# Ipmk, Inositol polyphosphate multikinase, Mus musculus

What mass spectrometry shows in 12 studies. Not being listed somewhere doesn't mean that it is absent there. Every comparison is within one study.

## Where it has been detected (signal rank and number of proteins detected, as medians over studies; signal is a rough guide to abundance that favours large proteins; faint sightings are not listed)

- blood myeloid cells  rank 2700 of 6000 (1 study)
- colon epithelial cells  rank 4300 of 7300 (2 studies, 4000 to 4700)
- pluripotent stem cells  rank 4400 of 7000 (1 study)
- large intestine  rank 5000 of 7300 (1 study)
- embryonic stem cells  rank 5000 of 7200 (1 study)

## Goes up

- sorted CD45-intermediate B220-intermediate IgM-negative pro- and pre-B cell precursors from bone marrow of mice; leukemia with heterozygous mutant IL7R vs control pro/pre-B cells: quantified only in IL7R het leukemia (n=3)

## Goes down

- membrane fraction of bone marrow cells from INR leukemic mice co-cultured with bone marrow endothelial cells; Compound 27 Elovl1 inhibitor (7 days) vs vehicle: 1.9x (n=3)
- EpCAM+ colonic epithelial cells sorted from distal colon of C57BL/6 mice; wild-type C. rodentium-attached cells (6 dpi) vs uninfected: 1.9x (n=3)
- EpCAM+ colonic epithelial cells sorted from distal colon of C57BL/6 mice; CRM12 C. rodentium-attached cells (6 dpi) vs uninfected: 1.9x (n=3)
- intestinal epithelial cells isolated from the colon of mice; wild-type Citrobacter rodentium infection vs uninfected: 1.4x (n=2)

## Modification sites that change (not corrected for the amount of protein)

- S19 phosphorylation (Q7TT16): mouse Ba/F3 pro-B cells expressing JAK2 V617F; Ybx1 shRNA knockdown vs non-targeting shRNA: quantified only in Ybx1 knockdown (n=4)
- S19 phosphorylation (Q7TT16): Erk1-knockout, Erk2-null mouse embryonic stem cells expressing analogue-sensitive Erk2 Q103A and inducible cRAF-ErT2; 4OHT induction of cRAF-ErT2 (2 h) vs non-induced, both with DMSO: 1.6x lower (n=3)